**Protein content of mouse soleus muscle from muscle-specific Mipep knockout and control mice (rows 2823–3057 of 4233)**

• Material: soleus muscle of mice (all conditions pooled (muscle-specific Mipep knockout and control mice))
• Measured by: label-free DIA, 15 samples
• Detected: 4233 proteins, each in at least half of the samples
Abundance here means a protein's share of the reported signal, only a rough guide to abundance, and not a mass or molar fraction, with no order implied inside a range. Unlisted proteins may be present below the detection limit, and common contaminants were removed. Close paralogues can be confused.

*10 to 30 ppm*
Aldh3b2 (Aldehyde dehydrogenase family 3 member B2) [E9Q3E1]; Ap4b1 (AP-4 complex subunit beta-1) [Q9WV76]; Arfgap1 (ADP-ribosylation factor GTPase-activating protein 1) [Q9EPJ9]; Arpin (Arpin) [Q9D0A3]; Atp1b2 (Sodium/potassium-transporting ATPase subunit beta-2) [P14231]; Aup1 (Lipid droplet-regulating VLDL assembly factor AUP1) [P70295]; Cd47 (Leukocyte surface antigen CD47) [Q61735]; Cdc34 (Ubiquitin-conjugating enzyme E2 R1) [Q8CFI2]; Cpq (Carboxypeptidase Q) [Q9WVJ3]; Cradd (Death domain-containing protein CRADD) [O88843]; Dpysl5 (Dihydropyrimidinase-related protein 5) [Q9EQF6].
Ear2 (Eosinophil cationic protein 2) [P97425]; Egfr (Epidermal growth factor receptor) [Q01279]; Eif2b2 (Translation initiation factor eIF2B subunit beta) [Q99LD9]; FAM120A (Constitutive coactivator of PPAR-gamma-like protein 1) [Q6A0A9]; Fxr2 (RNA-binding protein FXR2) [Q9WVR4]; Gbp6 (Guanylate-binding protein 6) [A0A0G2JDV3]; Get4 (Golgi to ER traffic protein 4 homolog) [Q9D1H7]; Gng2 (Guanine nucleotide-binding protein G(I)/G(S)/G(O) subunit gamma-2) [P63213]; Guf1 (Translation factor Guf1, mitochondrial) [Q8C3X4]; Hddc2 (5'-deoxynucleotidase HDDC2) [Q3SXD3]; Insr (Insulin receptor) [P15208].
Itga5 (Integrin alpha-5) [P11688]; Itgb1bp2 (Integrin beta-1-binding protein 2) [Q9R000]; Kif1b (Kinesin-like protein KIF1B) [Q60575]; Klc2 (Kinesin light chain 2) [O88448]; Mmrn2 (Multimerin-2) [A6H6E2]; Mrpl2 (Large ribosomal subunit protein uL2m) [Q9D773]; Mrpl23 (Large ribosomal subunit protein uL23m) [O35972]; Mrps18c (Small ribosomal subunit protein bS18m) [Q8R2L5]; Mtfr1l (Mitochondrial fission regulator 1-like) [Q9CWE0]; Naga (Alpha-N-acetylgalactosaminidase) [Q9QWR8]; Ncstn (Nicastrin) [P57716].
Nudt14 (Uridine diphosphate glucose pyrophosphatase NUDT14) [Q9D142]; Osbpl9 (Oxysterol-binding protein-related protein 9) [A2A8Z1]; P01660 (Ig kappa chain V-III region PC 3741/TEPC 111); Plbd1 (Phospholipase B-like 1) [Q8VCI0]; Plekhf1 (Pleckstrin homology domain-containing family F member 1) [Q3TB82]; Prkca (Protein kinase C alpha type) [P20444]; Prkg1 (cGMP-dependent protein kinase 1) [P0C605]; Prpsap1 (Phosphoribosyl pyrophosphate synthase-associated protein 1) [Q9D0M1]; Prrc2c (Protein PRRC2C) [Q3TLH4]; Rer1 (Protein RER1) [Q9CQU3]; Sae1 (SUMO-activating enzyme subunit 1) [Q9R1T2].
Sco2 (Protein SCO2 homolog, mitochondrial) [Q8VCL2]; Sec61a1 (Protein transport protein Sec61 subunit alpha isoform 1) [P61620]; Selenot (Thioredoxin reductase-like selenoprotein T) [P62342]; Sf1 (Splicing factor 1) [Q64213]; Slc25a1 (Tricarboxylate transport protein, mitochondrial) [Q8JZU2]; Slfn5 (Schlafen family member 5) [Q8CBA2]; Smap1 (Stromal membrane-associated protein 1) [Q91VZ6]; Snap29 (Synaptosomal-associated protein 29) [Q9ERB0]; Snrpf (Small nuclear ribonucleoprotein F) [P62307]; Spcs1 (Signal peptidase complex subunit 1) [Q9D958]; Stk24 (Serine/threonine-protein kinase 24) [Q99KH8].
Stx18 (Syntaxin-18) [Q8VDS8]; Tars2 (Threonine--tRNA ligase, mitochondrial) [Q3UQ84]; Thnsl2 (Threonine synthase-like 2) [Q80W22]; Tor1b (Torsin-1B) [Q9ER41]; Tppp (Tubulin polymerization-promoting protein) [Q7TQD2]; Vamp2 (Vesicle-associated membrane protein 2) [P63044]; Vps4a (Vacuolar protein sorting-associated protein 4A) [Q8VEJ9]; Wnk1 (Serine/threonine-protein kinase WNK1) [P83741].

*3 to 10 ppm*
Abcd1 (ATP-binding cassette sub-family D member 1) [P48410]; Acin1 (Apoptotic chromatin condensation inducer in the nucleus) [Q9JIX8]; Acp2 (Lysosomal acid phosphatase) [P24638]; Aebp1 (Adipocyte enhancer-binding protein 1) [Q640N1]; Agrn (Agrin) [A2ASQ1]; Aldh1l1 (Cytosolic 10-formyltetrahydrofolate dehydrogenase) [Q8R0Y6]; Aldh1l2 (Mitochondrial 10-formyltetrahydrofolate dehydrogenase) [Q8K009]; Alox5ap (Arachidonate 5-lipoxygenase-activating protein) [P30355]; Arfip1 (Arfaptin-1) [G5E8V9]; Arih2 (E3 ubiquitin-protein ligase ARIH2) [Q9Z1K6]; Arl2 (ADP-ribosylation factor-like protein 2) [Q9D0J4]; Armc6 (Armadillo repeat-containing protein 6) [Q8BNU0]; Aspscr1 (Tether containing UBX domain for GLUT4) [Q8VBT9]; Atp6v0a1 (V-type proton ATPase 116 kDa subunit a 1) [Q9Z1G4]; Atp6v1f (V-type proton ATPase subunit F) [Q9D1K2]; Brox (BRO1 domain-containing protein BROX) [Q8K2Q7]; Ca5b (Carbonic anhydrase 5B, mitochondrial) [Q9QZA0]; Cacng1 (Voltage-dependent calcium channel gamma-1 subunit) [O70578]; Cars2 (Probable cysteine--tRNA ligase, mitochondrial) [Q8BYM8]; Ccar1 (Cell division cycle and apoptosis regulator protein 1) [Q8CH18]; Ccdc25 (Coiled-coil domain-containing protein 25) [Q78PG9]; Ccdc47 (PAT complex subunit CCDC47) [Q9D024].
Cd44 (CD44 antigen) [P15379]; Chkb (Choline/ethanolamine kinase) [O55229]; Chp1 (Calcineurin B homologous protein 1) [P61022]; Clcc1 (Chloride channel CLIC-like protein 1) [Q99LI2]; Clec10a (C-type lectin domain family 10 member A) [P49300]; Cnn2 (Calponin-2) [Q08093]; Cpsf6 (Cleavage and polyadenylation specificity factor subunit 6) [Q6NVF9]; Cpt1a (Carnitine O-palmitoyltransferase 1, liver isoform) [P97742]; Ctnnbl1 (Beta-catenin-like protein 1) [Q9CWL8]; Ctps1 (CTP synthase 1) [P70698]; Cyp20a1 (Cytochrome P450 20A1) [Q8BKE6]; Ddi2 (Protein DDI1 homolog 2) [A2ADY9]; Dhps (Deoxyhypusine synthase) [Q3TXU5]; Dnajb6 (DnaJ homolog subfamily B member 6) [O54946]; Ebp (3-beta-hydroxysteroid-Delta(8),Delta(7)-isomerase) [P70245]; Echdc3 (Enoyl-CoA hydratase domain-containing protein 3, mitochondrial) [Q9D7J9]; Eef1akmt1 (EEF1A lysine methyltransferase 1) [Q9CY45]; Endod1 (Endonuclease domain-containing 1 protein) [Q8C522]; Epb42 (Protein 4.2) [P49222]; Erh (Enhancer of rudimentary homolog) [P84089]; Fhl2 (Four and a half LIM domains protein 2) [O70433]; Gar1 (H/ACA ribonucleoprotein complex subunit 1) [Q9CY66].
Gatd1 (Glutamine amidotransferase-like class 1 domain-containing protein 1) [Q8BFQ8]; Ggps1 (Geranylgeranyl pyrophosphate synthase) [Q9WTN0]; Gmppa (Mannose-1-phosphate guanylyltransferase regulatory subunit alpha) [Q922H4]; Gnai3 (Guanine nucleotide-binding protein G(i) subunit alpha-3) [Q9DC51]; Gpat3 (Glycerol-3-phosphate acyltransferase 3) [Q8C0N2]; Gpihbp1 (Glycosylphosphatidylinositol-anchored high density lipoprotein-binding protein 1) [Q9D1N2]; Gpld1 (Phosphatidylinositol-glycan-specific phospholipase D) [O70362]; Gstt3 (Glutathione S-transferase theta-3) [Q99L20]; H2ac15 (Histone H2A type 1-K) [Q8CGP7]; Hck/Lyn (Tyrosine-protein kinase HCK) [P08103]; Hemk2 (Methyltransferase HEMK2) [Q6SKR2]; Hexa (Beta-hexosaminidase subunit alpha) [P29416]; Hmbs (Porphobilinogen deaminase) [P22907]; Hnrnpll (Heterogeneous nuclear ribonucleoprotein L-like) [Q921F4]; Hsdl1 (Inactive hydroxysteroid dehydrogenase-like protein 1) [Q8BTX9]; Icam1 (Intercellular adhesion molecule 1) [P13597]; Ifi204 (Interferon-activable protein 204) [P0DOV2]; Il1rap (Interleukin-1 receptor accessory protein) [Q61730]; Iqgap2/Iqgap1 (Ras GTPase-activating-like protein IQGAP2) [Q3UQ44]; Itgb4 (Integrin beta-4) [A2A863]; Kcna7 (Potassium voltage-gated channel subfamily A member 7) [Q17ST2]; Klc4 (Kinesin light chain 4) [Q9DBS5].
Klkb1 (Plasma kallikrein) [P26262]; Lamtor2 (Ragulator complex protein LAMTOR2) [Q9JHS3]; Lgmn (Legumain) [O89017]; Lsmem1 (Leucine-rich single-pass membrane protein 1) [Q3UQS2]; Lyrm1 (LYR motif-containing protein 1) [Q9CQB7]; Mapda (N6-Methyl-AMP deaminase) [Q80SY6]; Mettl13 (eEF1A lysine and N-terminal methyltransferase) [Q91YR5]; Mfn2 (Mitofusin-2) [Q80U63]; Mrc2 (C-type mannose receptor 2) [Q64449]; Mrpl19 (Large ribosomal subunit protein bL19m) [Q9D338]; Mrpl50 (Large ribosomal subunit protein mL50) [Q8VDT9]; Mrpl55 (Large ribosomal subunit protein mL55) [Q9CZ83]; Mrps2 (Small ribosomal subunit protein uS2m) [Q924T2]; Mrps30 (Large ribosomal subunit protein mL65) [Q9D0G0]; Mtap (S-methyl-5'-thioadenosine phosphorylase) [Q9CQ65]; Mtif3 (Translation initiation factor IF-3, mitochondrial) [Q9CZD5]; Myo1b (Unconventional myosin-Ib) [P46735]; Naa20 (N-alpha-acetyltransferase 20) [P61600]; Ndufa4l2 (NADH dehydrogenase [ubiquinone] 1 alpha subcomplex subunit 4-like 2) [Q4FZG9]; Ndufaf6 (NADH dehydrogenase (ubiquinone) complex I, assembly factor 6) [A2AIL4]; Necap2 (Adaptin ear-binding coat-associated protein 2) [Q9D1J1]; Nos1 (Nitric oxide synthase 1) [Q9Z0J4].
Numa1 (Nuclear mitotic apparatus protein 1) [E9Q7G0]; Ogfr (Opioid growth factor receptor) [Q99PG2]; Oxr1 (Oxidation resistance protein 1) [Q4KMM3]; P4ha1 (Prolyl 4-hydroxylase subunit alpha-1) [Q60715]; Pex16 (Peroxisomal membrane protein PEX16) [Q91XC9]; Pfkp (ATP-dependent 6-phosphofructokinase, platelet type) [Q9WUA3]; Pir (Pirin) [Q9D711]; Pnpla8 (Calcium-independent phospholipase A2-gamma) [Q8K1N1]; Prnp (Major prion protein) [P04925]; Prodh (Proline dehydrogenase 1, mitochondrial) [Q9WU79]; Psip1 (PC4 and SFRS1-interacting protein) [Q99JF8]; Ptbp3 (Polypyrimidine tract-binding protein 3) [Q8BHD7]; Ptpn3 (Tyrosine-protein phosphatase non-receptor type 3) [A2ALK8]; Rab8b (Ras-related protein Rab-8B) [P61028]; Rab9a (Ras-related protein Rab-9A) [Q9R0M6]; Rabggtb (Geranylgeranyl transferase type-2 subunit beta) [P53612]; Rbm42 (RNA-binding protein 42) [Q91V81]; Rcan1 (Calcipressin-1) [Q9JHG6]; Rdh12 (Retinol dehydrogenase 12) [Q8BYK4]; Rdh13 (Retinol dehydrogenase 13) [Q8CEE7]; Retn (Resistin) [Q99P87]; Retreg3 (Reticulophagy regulator 3) [Q9CQV4].
Rpia (Ribose-5-phosphate isomerase) [P47968]; Rsl1d1 (Ribosomal L1 domain-containing protein 1) [Q8BVY0]; Scfd1 (Sec1 family domain-containing protein 1) [Q8BRF7]; Sec31b (Protein transport protein Sec31B) [Q3TZ89]; Sec63 (Translocation protein SEC63 homolog) [Q8VHE0]; Selenop (Selenoprotein P) [P70274]; Serping1 (Plasma protease C1 inhibitor) [P97290]; Sf3a2 (Splicing factor 3A subunit 2) [Q62203]; Sf3b6 (Splicing factor 3B subunit 6) [P59708]; Sirpa (Tyrosine-protein phosphatase non-receptor type substrate 1) [P97797]; Slc25a15 (Mitochondrial ornithine transporter 1) [Q9WVD5]; Slc25a51 (Mitochondrial nicotinamide adenine dinucleotide transporter SLC25A51) [Q5HZI9]; Slc27a4 (Long-chain fatty acid transport protein 4) [Q91VE0]; Smarcc1/Smarcc2 (SWI/SNF complex subunit SMARCC1) [P97496]; Smchd1 (Structural maintenance of chromosomes flexible hinge domain-containing protein 1) [Q6P5D8]; Smpdl3a (Cyclic GMP-AMP phosphodiesterase SMPDL3A) [P70158]; Smyd2 (N-lysine methyltransferase SMYD2) [Q8R5A0]; Smyd5 (Protein-lysine N-trimethyltransferase SMYD5) [Q3TYX3]; Snrpc (U1 small nuclear ribonucleoprotein C) [Q62241]; Sntb1 (Beta-1-syntrophin) [Q99L88]; Spag7 (Sperm-associated antigen 7) [Q7TNE3]; Ssrp1 (FACT complex subunit SSRP1) [Q08943].
St6galnac1 (Alpha-N-acetylgalactosaminide alpha-2,6-sialyltransferase 1) [Q9QZ39]; Stt3b (Dolichyl-diphosphooligosaccharide--protein glycosyltransferase subunit STT3B) [Q3TDQ1]; Stxbp1 (Syntaxin-binding protein 1) [O08599]; Swap70 (Switch-associated protein 70) [Q6A028]; Syap1 (Synapse-associated protein 1) [Q9D5V6]; Tbc1d17 (TBC1 domain family member 17) [Q8BYH7]; Tbce (Tubulin-specific chaperone E) [Q8CIV8]; Tbx2 (T-box transcription factor TBX2) [Q60707]; Thbd (Thrombomodulin) [P15306]; Thbs3 (Thrombospondin-3) [Q05895]; Them4 (Acyl-coenzyme A thioesterase THEM4) [Q3UUI3]; Thumpd1 (THUMP domain-containing protein 1) [Q99J36]; Tjp2 (Tight junction protein 2) [Q9Z0U1]; Tm9sf4 (Transmembrane 9 superfamily member 4) [Q8BH24]; Tmem33 (Transmembrane protein 33) [Q9CR67]; Tmem38b (Trimeric intracellular cation channel type B) [Q9DAV9]; Tmtc3 (Protein O-mannosyl-transferase TMTC3) [Q8BRH0]; Tnpo1 (Transportin-1) [Q8BFY9]; Tor1aip2 (Torsin-1A-interacting protein 2) [Q8BYU6]; Tpd52 (Tumor protein D52) [Q62393]; Trappc1 (Trafficking protein particle complex subunit 1) [Q5NCF2]; Trappc12 (Trafficking protein particle complex subunit 12) [Q8K2L8].
Trappc2l (Trafficking protein particle complex subunit 2-like protein) [Q9JME7]; Trim35 (E3 ubiquitin-protein ligase TRIM35) [Q8C006]; Tsr2 (Pre-rRNA-processing protein TSR2 homolog) [Q8C8T8]; U2surp (U2 snRNP-associated SURP motif-containing protein) [Q6NV83]; Uba6 (Ubiquitin-like modifier-activating enzyme 6) [Q8C7R4]; Ube2g2 (Ubiquitin-conjugating enzyme E2 G2) [P60605]; Ubtf (Nucleolar transcription factor 1) [P25976]; Ufsp1 (Ufm1-specific protease 1) [Q9CZP0]; Uqcc1 (Ubiquinol-cytochrome c reductase complex assembly factor 1) [Q9CWU6]; Uqcc3 (Ubiquinol-cytochrome-c reductase complex assembly factor 3) [Q8K2T4]; Use1 (Vesicle transport protein USE1) [Q9CQ56]; Usp7 (Ubiquitin carboxyl-terminal hydrolase 7) [Q6A4J8]; Vkorc1l1 (Vitamin K epoxide reductase complex subunit 1-like protein 1) [Q6TEK5]; Vwf (von Willebrand factor) [Q8CIZ8]; Xpo7 (Exportin-7) [Q9EPK7]; Ybx1 (Y-box-binding protein 1) [P62960]; Zc3h15 (Zinc finger CCCH domain-containing protein 15) [Q3TIV5]; Zpr1 (Zinc finger protein ZPR1) [Q62384].